**Oryza sativa Os02g0741900 – Os02g0741900 protein**

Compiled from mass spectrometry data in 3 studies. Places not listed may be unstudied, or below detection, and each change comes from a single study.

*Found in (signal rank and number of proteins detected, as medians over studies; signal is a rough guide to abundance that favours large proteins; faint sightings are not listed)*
shoot; rank 2900 of 4300 (1 study)
shoot (Oryza sativa with Rhizoctonia solani); rank 3000 of 4300 (1 study)
leaf; rank 4200 of 6800 (2 studies, 3800 to 4600)